**metAA, Homoserine O-acetyltransferase, Bacillus subtilis**

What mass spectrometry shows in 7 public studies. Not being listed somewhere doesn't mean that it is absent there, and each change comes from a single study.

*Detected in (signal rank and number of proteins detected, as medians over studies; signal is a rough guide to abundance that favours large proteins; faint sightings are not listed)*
pellicle biofilm: no. 640 of 2500 (1 study)
spores and germinating cells: no. 790 of 1500 (1 study)
cultured cells: no. 1100 of 1700 (5 studies, 690 to 1200)

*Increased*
Bacillus subtilis cultures grown in LB medium at 37 °C | 60 min at 54 °C vs before heat shock, wild type | 2.1x (n=3)